**DCN Decorin in Ovis aries**

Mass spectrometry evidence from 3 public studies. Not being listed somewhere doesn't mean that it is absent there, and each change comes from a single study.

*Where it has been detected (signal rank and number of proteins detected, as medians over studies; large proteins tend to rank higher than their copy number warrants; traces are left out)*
- lymphatic muscle cells — rank 430 of 770 (1 study)
- liver — rank 1300 of 4800 (1 study)

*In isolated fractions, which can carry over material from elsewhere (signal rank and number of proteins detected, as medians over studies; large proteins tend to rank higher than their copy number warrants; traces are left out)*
- amniotic epithelial cells, microvesicle-depleted culture medium — rank 110 of 2100 (1 study)